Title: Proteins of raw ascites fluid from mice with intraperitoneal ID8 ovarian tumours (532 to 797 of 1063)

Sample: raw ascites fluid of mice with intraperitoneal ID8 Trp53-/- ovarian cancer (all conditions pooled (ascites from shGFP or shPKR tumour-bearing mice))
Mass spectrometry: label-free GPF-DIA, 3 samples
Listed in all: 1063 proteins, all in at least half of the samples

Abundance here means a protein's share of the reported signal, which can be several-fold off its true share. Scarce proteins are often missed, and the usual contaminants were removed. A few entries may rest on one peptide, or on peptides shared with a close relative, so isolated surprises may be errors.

Acta1 – Actin, alpha skeletal muscle [P68134] [29 ppm]
Ptprf – Receptor-type tyrosine-protein phosphatase F [A2A8L5] [29 ppm]
Rab10 – Ras-related protein Rab-10 [P61027] [29 ppm]
Dcn – Decorin [P28654] [29 ppm]
Uba1 – Ubiquitin-like modifier-activating enzyme 1 [Q02053] [29 ppm]
Acp1 – Low molecular weight phosphotyrosine protein phosphatase [Q9D358] [29 ppm]
Il1r2 – Interleukin-1 receptor type 2 [P27931] [29 ppm]
Idh1 – Isocitrate dehydrogenase [NADP] cytoplasmic [O88844] [29 ppm]
Txnl1 – Thioredoxin-like protein 1 [Q8CDN6] [28 ppm]
Igfbp2 – Insulin-like growth factor-binding protein 2 [P47877] [28 ppm]
Cxcl17 – C-X-C motif chemokine 17 [Q5UW37] [28 ppm]
Hnrnpa1 – Heterogeneous nuclear ribonucleoprotein A1 [P49312] [28 ppm]
Atic – Bifunctional purine biosynthesis protein ATIC [Q9CWJ9] [28 ppm]
Loxl1 – Lysyl oxidase homolog 1 [P97873] [28 ppm]
Timp1 – Metalloproteinase inhibitor 1 [P12032] [27 ppm]
Rplp0 – Large ribosomal subunit protein uL10 [P14869] [27 ppm]
Pcna – Proliferating cell nuclear antigen [P17918] [27 ppm]
Aldh1a1 – Aldehyde dehydrogenase 1A1 [P24549] [27 ppm]
Stip1 – Stress-induced-phosphoprotein 1 [Q60864] [27 ppm]
Col6a2 – Collagen alpha-2(VI) chain [Q02788] [27 ppm]
Top2a – DNA topoisomerase 2-alpha [Q01320] [27 ppm]
Rab7a – Ras-related protein Rab-7a [P51150] [27 ppm]
Slk – STE20-like serine/threonine-protein kinase [O54988] [27 ppm]
Prdx6 – Peroxiredoxin-6 [O08709] [27 ppm]
Crip1 – Cysteine-rich protein 1 [P63254] [26 ppm]
Ly86 – Lymphocyte antigen 86 [O88188] [26 ppm]
Marcks – Myristoylated alanine-rich C-kinase substrate [P26645] [26 ppm]
Xdh – Xanthine dehydrogenase/oxidase [Q00519] [26 ppm]
Igfbp3 – Insulin-like growth factor-binding protein 3 [P47878] [26 ppm]
Gstp1 – Glutathione S-transferase P 1 [P19157] [26 ppm]
Ptgr1 – Prostaglandin reductase 1 [Q91YR9] [26 ppm]
Tgm2 – Protein-glutamine gamma-glutamyltransferase 2 [P21981] [26 ppm]
Fermt3 – Fermitin family homolog 3 [Q8K1B8] [26 ppm]
Rpl38 – Large ribosomal subunit protein eL38 [Q9JJI8] [25 ppm]
Tnfrsf11b – Tumor necrosis factor receptor superfamily member 11B [O08712] [25 ppm]
Hexb – Beta-hexosaminidase subunit beta [P20060] [25 ppm]
Cst12 – Cystatin-12 [Q9DAN8] [25 ppm]
Txn – Thioredoxin [P10639] [25 ppm]
Hmgb1 – High mobility group protein B1 [P63158] [25 ppm]
Glo1 – Lactoylglutathione lyase [Q9CPU0] [25 ppm]
Bpgm – Bisphosphoglycerate mutase [P15327] [25 ppm]
Heg1 – Protein HEG homolog 1 [E9Q7X6] [25 ppm]
Rps3 – Small ribosomal subunit protein uS3 [P62908] [25 ppm]
Vps8 – Vacuolar protein sorting-associated protein 8 homolog [Q0P5W1] [25 ppm]
C1qtnf3 – Complement C1q tumor necrosis factor-related protein 3 [Q9ES30] [25 ppm]
P01647 – Ig kappa chain V-V region HP 124E1 [25 ppm]
Hnrnpab – Heterogeneous nuclear ribonucleoprotein A/B [Q99020] [25 ppm]
Pabpc1 – Polyadenylate-binding protein 1 [P29341] [25 ppm]
Serpinb1a – Leukocyte elastase inhibitor A [Q9D154] [25 ppm]
Lap3 – Cytosol aminopeptidase [Q9CPY7] [25 ppm]
Arpc2 – Actin-related protein 2/3 complex subunit 2 [Q9CVB6] [24 ppm]
Btd – Biotinidase [Q8CIF4] [24 ppm]
Epb42 – Protein 4.2 [P49222] [24 ppm]
Plod2 – Procollagen-lysine,2-oxoglutarate 5-dioxygenase 2 [Q9R0B9] [24 ppm]
Ldb3 – LIM domain-binding protein 3 [Q9JKS4] [24 ppm]
Mtap – S-methyl-5'-thioadenosine phosphorylase [Q9CQ65] [24 ppm]
Col12a1 – Collagen alpha-1(XII) chain [Q60847] [24 ppm]
Cspg4 – Chondroitin sulfate proteoglycan 4 [Q8VHY0] [24 ppm]
Aqp1 – Aquaporin-1 [Q02013] [24 ppm]
Basp1 – Brain acid soluble protein 1 [Q91XV3] [24 ppm]
Capn2 – Calpain-2 catalytic subunit [O08529] [23 ppm]
Clstn1 – Calsyntenin-1 [Q9EPL2] [23 ppm]
Oaf – Out at first protein homolog [Q8QZR4] [23 ppm]
H6pd – GDH/6PGL endoplasmic bifunctional protein [Q8CFX1] [23 ppm]
Adgre5 – Adhesion G protein-coupled receptor E5 [Q9Z0M6] [23 ppm]
H4c1 – Histone H4 [P62806] [23 ppm]
Rnh1 – Ribonuclease inhibitor [Q91VI7] [23 ppm]
Slc34a1 – Sodium-dependent phosphate transport protein 2A [Q60825] [23 ppm]
Pgm1 – Phosphoglucomutase-1 [Q9D0F9] [23 ppm]
Psmb5 – Proteasome subunit beta type-5 [O55234] [23 ppm]
Man2a1 – Alpha-mannosidase 2 [P27046] [23 ppm]
Pla1a – Phospholipase A1 member A [Q8VI78] [22 ppm]
Cacna2d2 – Voltage-dependent calcium channel subunit alpha-2/delta-2 [Q6PHS9] [22 ppm]
Paics – Bifunctional phosphoribosylaminoimidazole carboxylase/phosphoribosylaminoimidazole succinocarboxamide synthetase [Q9DCL9] [22 ppm]
Fah – Fumarylacetoacetase [P35505] [22 ppm]
Arf3/Arf1 – ADP-ribosylation factor 3 [P61205] [22 ppm]
Plod1 – Procollagen-lysine,2-oxoglutarate 5-dioxygenase 1 [Q9R0E2] [22 ppm]
Loxl2 – Lysyl oxidase homolog 2 [P58022] [22 ppm]
Gars1 – Glycine--tRNA ligase [Q9CZD3] [22 ppm]
Rpl23 – Large ribosomal subunit protein uL14 [P62830] [22 ppm]
Plec – Plectin [Q9QXS1] [22 ppm]
Cse1l – Exportin-2 [Q9ERK4] [22 ppm]
Coro1a – Coronin-1A [O89053] [22 ppm]
Hprt1 – Hypoxanthine-guanine phosphoribosyltransferase [P00493] [22 ppm]
Fkbp1a – Peptidyl-prolyl cis-trans isomerase FKBP1A [P26883] [21 ppm]
Alad – Delta-aminolevulinic acid dehydratase [P10518] [21 ppm]
Pcsk9 – Proprotein convertase subtilisin/kexin type 9 [Q80W65] [21 ppm]
Fuca1 – Tissue alpha-L-fucosidase [Q99LJ1] [21 ppm]
Rab5c – Ras-related protein Rab-5C [P35278] [21 ppm]
Sord – Sorbitol dehydrogenase [Q64442] [21 ppm]
Psmc5 – 26S proteasome regulatory subunit 8 [P62196] [21 ppm]
Actn1 – Alpha-actinin-1 [Q7TPR4] [21 ppm]
Hnrnpu – Heterogeneous nuclear ribonucleoprotein U [Q8VEK3] [21 ppm]
Ganab – Neutral alpha-glucosidase AB [Q8BHN3] [21 ppm]
Eif3c – Eukaryotic translation initiation factor 3 subunit C [Q8R1B4] [21 ppm]
Speg – Striated muscle-specific serine/threonine-protein kinase [Q62407] [21 ppm]
Ugp2 – UTP--glucose-1-phosphate uridylyltransferase [Q91ZJ5] [20 ppm]
Timp2 – Metalloproteinase inhibitor 2 [P25785] [20 ppm]
Fbln5 – Fibulin-5 [Q9WVH9] [20 ppm]
Adh5 – Alcohol dehydrogenase class-3 [P28474] [20 ppm]
Ank2 – Ankyrin-2 [Q8C8R3] [20 ppm]
Clec3b – Tetranectin [P43025] [20 ppm]
Lsr – Lipolysis-stimulated lipoprotein receptor [Q99KG5] [19 ppm]
F11 – Coagulation factor XI [Q91Y47] [19 ppm]
Rhoa – Transforming protein RhoA [Q9QUI0] [19 ppm]
Fasn – Fatty acid synthase [P19096] [19 ppm]
Ppp2r1a – Serine/threonine-protein phosphatase 2A 65 kDa regulatory subunit A alpha isoform [Q76MZ3] [19 ppm]
Pdia3 – Protein disulfide-isomerase A3 [P27773] [19 ppm]
Tagln2 – Transgelin-2 [Q9WVA4] [19 ppm]
Serpina1f – Alpha-1-antitrypsin 1-6 [Q9DCQ7] [19 ppm]
Lamc1 – Laminin subunit gamma-1 [P02468] [19 ppm]
Cct8 – T-complex protein 1 subunit theta [P42932] [18 ppm]
Usp5 – Ubiquitin carboxyl-terminal hydrolase 5 [P56399] [18 ppm]
Ptx3 – Pentraxin-related protein PTX3 [P48759] [18 ppm]
Lamp1 – Lysosome-associated membrane glycoprotein 1 [P11438] [18 ppm]
Prg2 – Bone marrow proteoglycan [Q61878] [18 ppm]
Hnrnpc – Heterogeneous nuclear ribonucleoproteins C1/C2 [Q9Z204] [18 ppm]
Rps9 – Small ribosomal subunit protein uS4 [Q6ZWN5] [18 ppm]
Akr1a1 – Aldo-keto reductase family 1 member A1 [Q9JII6] [18 ppm]
Trim28 – Transcription intermediary factor 1-beta [Q62318] [18 ppm]
Col5a1 – Collagen alpha-1(V) chain [O88207] [18 ppm]
Bcam – Basal cell adhesion molecule [Q9R069] [18 ppm]
Yipf3 – Protein YIPF3 [Q3UDR8] [18 ppm]
Nme1 – Nucleoside diphosphate kinase A [P15532] [18 ppm]
Sptan1 – Spectrin alpha chain, non-erythrocytic 1 [P16546] [18 ppm]
Tinagl1 – Tubulointerstitial nephritis antigen-like [Q99JR5] [18 ppm]
Gsdmd – Gasdermin-D [Q9D8T2] [18 ppm]
Kmt2d – Histone-lysine N-methyltransferase 2D [Q6PDK2] [18 ppm]
Spta1 – Spectrin alpha chain, erythrocytic 1 [P08032] [18 ppm]
Lfng – Beta-1,3-N-acetylglucosaminyltransferase lunatic fringe [O09010] [17 ppm]
Coro1b – Coronin-1B [Q9WUM3] [17 ppm]
Hnrnpk – Heterogeneous nuclear ribonucleoprotein K [P61979] [17 ppm]
Dpp3 – Dipeptidyl peptidase 3 [Q99KK7] [16 ppm]
Btnl10 – Butyrophilin-like protein 10 [Q9JK39] [16 ppm]
Ptk7 – Inactive tyrosine-protein kinase 7 [Q8BKG3] [16 ppm]
Dstn – Destrin [Q9R0P5] [16 ppm]
Rack1 – Small ribosomal subunit protein RACK1 [P68040] [16 ppm]
Glrx3 – Glutaredoxin-3 [Q9CQM9] [16 ppm]
Ptprg – Receptor-type tyrosine-protein phosphatase gamma [Q05909] [16 ppm]
Wdr11 – WD repeat-containing protein 11 [Q8K1X1] [16 ppm]
Wfikkn2 – WAP, Kazal, immunoglobulin, Kunitz and NTR domain-containing protein 2 [Q7TQN3] [16 ppm]
Psmd2 – 26S proteasome non-ATPase regulatory subunit 2 [Q8VDM4] [16 ppm]
Umod – Uromodulin [Q91X17] [16 ppm]
Capg – Macrophage-capping protein [P24452] [16 ppm]
Col16a1 – Collagen alpha-1(XVI) chain [Q8BLX7] [16 ppm]
Sfpq – Splicing factor, proline- and glutamine-rich [Q8VIJ6] [16 ppm]
Lyz2 – Lysozyme C-2 [P08905] [16 ppm]
Gpc4 – Glypican-4 [P51655] [16 ppm]
Pf4 – Platelet factor 4 [Q9Z126] [16 ppm]
Dcdc2 – Doublecortin domain-containing protein 2 [Q5DU00] [15 ppm]
Cltc – Clathrin heavy chain 1 [Q68FD5] [15 ppm]
Spp2 – Secreted phosphoprotein 24 [Q8K1I3] [15 ppm]
Ywhaq – 14-3-3 protein theta [P68254] [15 ppm]
Capns1 – Calpain small subunit 1 [O88456] [15 ppm]
Atp6v1b2 – V-type proton ATPase subunit B, brain isoform [P62814] [15 ppm]
Clic4 – Chloride intracellular channel protein 4 [Q9QYB1] [15 ppm]
Syncrip – Heterogeneous nuclear ribonucleoprotein Q [Q7TMK9] [15 ppm]
Sptbn1 – Spectrin beta chain, non-erythrocytic 1 [Q62261] [15 ppm]
Copa – Coatomer subunit alpha [Q8CIE6] [15 ppm]
Ywhah – 14-3-3 protein eta [P68510] [15 ppm]
B4galnt1 – Beta-1,4 N-acetylgalactosaminyltransferase 1 [Q09200] [15 ppm]
Angpt2 – Angiopoietin-2 [O35608] [15 ppm]
Carhsp1 – Calcium-regulated heat stable protein 1 [Q9CR86] [15 ppm]
Ank3 – Ankyrin-3 [G5E8K5] [15 ppm]
Golm1 – Golgi membrane protein 1 [Q91XA2] [15 ppm]
Sars1 – Serine--tRNA ligase, cytoplasmic [P26638] [15 ppm]
Rbfox1 – RNA binding protein fox-1 homolog 1 [Q9JJ43] [15 ppm]
Cand1 – Cullin-associated NEDD8-dissociated protein 1 [Q6ZQ38] [15 ppm]
Kctd12 – BTB/POZ domain-containing protein KCTD12 [Q6WVG3] [14 ppm]
Chmp3 – Charged multivesicular body protein 3 [Q9CQ10] [14 ppm]
Hint1 – Adenosine 5'-monophosphoramidase HINT1 [P70349] [14 ppm]
Rps16 – Small ribosomal subunit protein uS9 [P14131] [14 ppm]
Spr – Sepiapterin reductase [Q64105] [14 ppm]
Ubtd1 – Ubiquitin domain-containing protein 1 [Q91WB7] [14 ppm]
Psmd13 – 26S proteasome non-ATPase regulatory subunit 13 [Q9WVJ2] [14 ppm]
Itgb1 – Integrin beta-1 [P09055] [14 ppm]
Capzb – F-actin-capping protein subunit beta [P47757] [14 ppm]
Vcan – Versican core protein [Q62059] [14 ppm]
Nudc – Nuclear migration protein nudC [O35685] [14 ppm]
Fbl – rRNA 2'-O-methyltransferase fibrillarin [P35550] [14 ppm]
Iqgap1 – Ras GTPase-activating-like protein IQGAP1 [Q9JKF1] [14 ppm]
Tubb4b – Tubulin beta-4B chain [P68372] [14 ppm]
Shbg – Sex hormone-binding globulin [P97497] [14 ppm]
Hdgf – Hepatoma-derived growth factor [P51859] [13 ppm]
Capza1 – F-actin-capping protein subunit alpha-1 [P47753] [13 ppm]
Cndp2 – Cytosolic non-specific dipeptidase [Q9D1A2] [13 ppm]
Mthfd1 – C-1-tetrahydrofolate synthase, cytoplasmic [Q922D8] [13 ppm]
Vars1 – Valine--tRNA ligase [Q9Z1Q9] [13 ppm]
Pcbp1 – Poly(rC)-binding protein 1 [P60335] [13 ppm]
Nid2 – Nidogen-2 [O88322] [13 ppm]
Gas6 – Growth arrest-specific protein 6 [Q61592] [13 ppm]
Dnaaf1 – Dynein axonemal assembly factor 1 [Q9D2H9] [13 ppm]
Mpp1 – 55 kDa erythrocyte membrane protein [P70290] [13 ppm]
Apof – Apolipoprotein F [Q91V80] [13 ppm]
Cct4 – T-complex protein 1 subunit delta [P80315] [13 ppm]
Fgl2 – Fibroleukin [P12804] [13 ppm]
Ppp2cb – Serine/threonine-protein phosphatase 2A catalytic subunit beta isoform [P62715] [13 ppm]
Aldob – Fructose-bisphosphate aldolase B [Q91Y97] [13 ppm]
Cops2 – COP9 signalosome complex subunit 2 [P61202] [13 ppm]
Eif3b – Eukaryotic translation initiation factor 3 subunit B [Q8JZQ9] [13 ppm]
Hnrnpd – Heterogeneous nuclear ribonucleoprotein D0 [Q60668] [13 ppm]
Cmpk1 – UMP-CMP kinase [Q9DBP5] [13 ppm]
Pcdh12 – Protocadherin-12 [O55134] [13 ppm]
G3bp1 – Ras GTPase-activating protein-binding protein 1 [P97855] [13 ppm]
Hmcn2 – Hemicentin-2 [A2AJ76] [13 ppm]
Aldh9a1 – 4-trimethylaminobutyraldehyde dehydrogenase [Q9JLJ2] [13 ppm]
Pcyox1 – Prenylcysteine oxidase 1 [Q9CQF9] [13 ppm]
S100a9 – Protein S100-A9 [P31725] [13 ppm]
Psat1 – Phosphoserine aminotransferase [Q99K85] [13 ppm]
Asl – Argininosuccinate lyase [Q91YI0] [13 ppm]
Cap1 – Adenylyl cyclase-associated protein 1 [P40124] [12 ppm]
Pdgfra – Platelet-derived growth factor receptor alpha [P26618] [12 ppm]
Bmp1 – Bone morphogenetic protein 1 [P98063] [12 ppm]
Emilin2 – EMILIN-2 [Q8K482] [12 ppm]
Usp14 – Ubiquitin carboxyl-terminal hydrolase 14 [Q9JMA1] [12 ppm]
Kpnb1 – Importin subunit beta-1 [P70168] [12 ppm]
Atp5po – ATP synthase peripheral stalk subunit OSCP, mitochondrial [Q9DB20] [12 ppm]
Gclm – Glutamate--cysteine ligase regulatory subunit [O09172] [12 ppm]
Aars1 – Alanine--tRNA ligase, cytoplasmic [Q8BGQ7] [12 ppm]
Anpep – Aminopeptidase N [P97449] [12 ppm]
Txndc17 – Thioredoxin domain-containing protein 17 [Q9CQM5] [12 ppm]
Rcc2 – Protein RCC2 [Q8BK67] [12 ppm]
Arpc4 – Actin-related protein 2/3 complex subunit 4 [P59999] [12 ppm]
Plxnb2 – Plexin-B2 [B2RXS4] [12 ppm]
Vps35 – Vacuolar protein sorting-associated protein 35 [Q9EQH3] [12 ppm]
Arhgap1 – Rho GTPase-activating protein 1 [Q5FWK3] [12 ppm]
Rps2 – Small ribosomal subunit protein uS5 [P25444] [12 ppm]
Pygm – Glycogen phosphorylase, muscle form [Q9WUB3] [12 ppm]
Col4a1 – Collagen alpha-1(IV) chain [P02463] [11 ppm]
Lmnb1 – Lamin-B1 [P14733] [11 ppm]
Etf1 – Eukaryotic peptide chain release factor subunit 1 [Q8BWY3] [11 ppm]
Ddb1 – DNA damage-binding protein 1 [Q3U1J4] [11 ppm]
St6galnac1 – Alpha-N-acetylgalactosaminide alpha-2,6-sialyltransferase 1 [Q9QZ39] [11 ppm]
Cpsf1 – Cleavage and polyadenylation specificity factor subunit 1 [Q9EPU4] [11 ppm]
U2af2 – Splicing factor U2AF 65 kDa subunit [P26369] [11 ppm]
Dmxl2 – DmX-like protein 2 [Q8BPN8] [11 ppm]
Ank1 – Ankyrin-1 [Q02357] [11 ppm]
Dkk3 – Dickkopf-related protein 3 [Q9QUN9] [11 ppm]
Rad23a – UV excision repair protein RAD23 homolog A [P54726] [11 ppm]
Nono – Non-POU domain-containing octamer-binding protein [Q99K48] [11 ppm]
Rbbp7 – Histone-binding protein RBBP7 [Q60973] [11 ppm]
Cant1 – Soluble calcium-activated nucleotidase 1 [Q8VCF1] [11 ppm]
Ruvbl1 – RuvB-like 1 [P60122] [11 ppm]
Eif2s1 – Eukaryotic translation initiation factor 2 subunit 1 [Q6ZWX6] [11 ppm]
Cdc42 – Cell division control protein 42 homolog [P60766] [11 ppm]
Snd1 – Staphylococcal nuclease domain-containing protein 1 [Q78PY7] [11 ppm]
Eif3f – Eukaryotic translation initiation factor 3 subunit F [Q9DCH4] [10 ppm]
Pnoc – Prepronociceptin [Q64387] [10 ppm]
Pcbp2 – Poly(rC)-binding protein 2 [Q61990] [10 ppm]
Khsrp – Far upstream element-binding protein 2 [Q3U0V1] [10 ppm]
Cstb – Cystatin-B [Q62426] [10 ppm]
Cct6a – T-complex protein 1 subunit zeta [P80317] [9.9 ppm]
Ogfr – Opioid growth factor receptor [Q99PG2] [9.9 ppm]
Rps26 – Small ribosomal subunit protein eS26 [P62855] [9.9 ppm]
Lyn – Tyrosine-protein kinase Lyn [P25911] [9.9 ppm]
Col18a1 – Collagen alpha-1(XVIII) chain [P39061] [9.6 ppm]
Ctsc – Dipeptidyl peptidase 1 [P97821] [9.6 ppm]
Mgat5 – Alpha-1,6-mannosylglycoprotein 6-beta-N-acetylglucosaminyltransferase A [Q8R4G6] [9.6 ppm]
Chit1 – Chitotriosidase-1 [Q9D7Q1] [9.5 ppm]
Pls3 – Plastin-3 [Q99K51] [9.5 ppm]
Rab2a – Ras-related protein Rab-2A [P53994] [9.5 ppm]
Nmt2 – Glycylpeptide N-tetradecanoyltransferase 2 [O70311] [9.5 ppm]
Atp6v1a – V-type proton ATPase catalytic subunit A [P50516] [9.5 ppm]
Dpep2 – Dipeptidase 2 [Q8C255] [9.3 ppm]
Anp32a – Acidic leucine-rich nuclear phosphoprotein 32 family member A [O35381] [9.3 ppm]
Dnah1 – Dynein axonemal heavy chain 1 [E9Q8T7] [9.2 ppm]